Rattus norvegicus WD repeat and FYVE domain containing 2 (Wdfy2)

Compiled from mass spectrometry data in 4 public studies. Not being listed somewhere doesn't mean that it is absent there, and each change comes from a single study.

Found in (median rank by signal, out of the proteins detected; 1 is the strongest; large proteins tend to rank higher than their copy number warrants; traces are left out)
neurointermediate lobe of pituitary — #4500 of 7800 (1 study)
NR8383 cells — #4100 of 6000 (1 study)
spinal cord — #4600 of 7100 (1 study)
heart primordium — #4700 of 7200 (1 study)